Title: ZMO0393 (Uncharacterized protein) in Zymomonas mobilis

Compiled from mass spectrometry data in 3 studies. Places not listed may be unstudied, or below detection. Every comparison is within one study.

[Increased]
* cell pellets of Zymomonas mobilis ZM4 expressing Caulobacter crescentus glycosyl hydrolase GH3 | sucrose-adapted growth vs glucose growth | quantified only in sucrose (n=3)
* extracellular fraction (culture supernatant) of Zymomonas mobilis ZM4 expressing Caulobacter crescentus glycosyl hydrolase GH3 | sucrose-adapted growth vs glucose growth | 27-fold (n=3)
* Zymomonas mobilis ZM4 cultures grown anaerobically | 50% hydrolysate vs minimal medium | 3.6-fold (n=3)

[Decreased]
* extracellular fraction (culture supernatant) of Zymomonas mobilis ZM4 expressing Caulobacter crescentus glycosyl hydrolase GH3 | cellobiose-adapted growth vs glucose growth | 4.8-fold (n=3)
* anaerobic minimal-medium cultures of Zymomonas mobilis ZM4 grown on glucose | 6 h vs first sample during ammonium-limited shift to N2 fixation | 6.5-fold (n=3)
* Zymomonas mobilis ZM4 cultures grown anaerobically | 25% hydrolysate vs minimal medium | quantified only in Minimal medium (n=3)
* Zymomonas mobilis ZM4 cultures grown anaerobically | 100% hydrolysate vs minimal medium | quantified only in Minimal medium (n=3)